**Trypanosoma cruzi C4B63_49g113 (F-box and WD40 domain containing protein)**

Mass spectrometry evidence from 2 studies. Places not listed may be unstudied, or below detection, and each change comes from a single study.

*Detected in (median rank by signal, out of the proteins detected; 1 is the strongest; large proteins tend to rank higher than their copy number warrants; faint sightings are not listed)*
- cultured cells (Trypanosoma cruzi with Rattus norvegicus)	no. 1200 of 3100 (1 study)
- cultured cells	no. 2100 of 3200 (1 study)

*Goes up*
- metacyclic trypomastigotes vs epimastigotes [Trypanosoma cruzi Sylvio X10 metacyclic trypomastigotes purified from culture vs Trypanosoma cruzi Sylvio X10 epimastigotes from axenic culture]: 1.9× (n=4)
- amastigotes vs epimastigotes [Trypanosoma cruzi Sylvio X10 amastigotes purified from infected H9-C2 cardiomyocyte cultures vs Trypanosoma cruzi Sylvio X10 epimastigotes from axenic culture]: 4.9× (n=4)
- cell-derived trypomastigotes vs epimastigotes [Trypanosoma cruzi Sylvio X10 cell culture-derived trypomastigotes from infected H9-C2 cardiomyocyte cultures vs Trypanosoma cruzi Sylvio X10 epimastigotes from axenic culture]: 3.5× (n=4)

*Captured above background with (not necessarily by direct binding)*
- anti-eIF4E4 IP vs control IgG IP, nutritional stress [immunoprecipitates from Trypanosoma cruzi Dm28c epimastigote lysates]: quantified only in eIF4E4 stress (n=2)